## Sus scrofa PDGFRB (Platelet-derived growth factor receptor beta)

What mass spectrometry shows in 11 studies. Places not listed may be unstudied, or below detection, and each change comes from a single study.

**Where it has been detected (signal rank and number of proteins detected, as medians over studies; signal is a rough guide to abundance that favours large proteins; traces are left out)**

kidney — rank 250 of 3300 (1 study)
blood plasma — rank 460 of 1000 (1 study)
endometrium — rank 1000 of 5100 (1 study)
glomerulus — rank 840 of 1400 (1 study)
breast — rank 1100 of 2200 (1 study)
lung — rank 2200 of 4600 (1 study)
granulosa cells — rank 1800 of 3100 (1 study)
liver — rank 3000 of 5600 (1 study)
lung — rank 3300 of 6100 (1 study)
longissimus dorsi muscle — rank 3300 of 5100 (1 study)
pancreas — rank 4600 of 6900 (1 study)

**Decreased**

6 months vs 0 months old, small-body Lijiang pigs — longissimus dorsi muscle of small-body Lijiang pigs — 2.1x (n=3)